## pygma, Alpha-1,4 glucan phosphorylase in Danio rerio

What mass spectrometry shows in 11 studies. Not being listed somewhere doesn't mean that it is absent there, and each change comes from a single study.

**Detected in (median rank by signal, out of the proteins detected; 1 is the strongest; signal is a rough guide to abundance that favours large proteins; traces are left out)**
• larva: no. 58 of 1300 (1 study)
• larval trunk: no. 360 of 5700 (1 study)
• ventricle: no. 700 of 5000 (1 study)
• eye: no. 480 of 1700 (2 studies, 360 to 600)
• atrium: no. 870 of 5300 (1 study)
• PAC2 cells: no. 1300 of 6400 (1 study)
• heart atrium: no. 530 of 830 (1 study)
• liver: no. 1300 of 5200 (1 study)
• embryo: no. 590 of 1000 (2 studies, 330 to 850)

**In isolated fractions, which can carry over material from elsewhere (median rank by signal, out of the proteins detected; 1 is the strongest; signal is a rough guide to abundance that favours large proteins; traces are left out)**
• skeletal muscle, mitochondria: no. 120 of 1100 (1 study)

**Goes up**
• day 14 (stationary phase) vs day 8 (exponential phase) [zebrafish PAC2 embryonic cell line cultured cells]: 1.5-fold (n=4)
• day 28 (late stationary phase) vs day 4 (early exponential phase) [zebrafish PAC2 embryonic cell line cultured cells]: 2.2-fold (n=3)
• day 18 (early stationary phase) vs day 7 (mid-exponential phase) [zebrafish PAC2 embryonic cell line cultured cells]: 2-fold (n=3)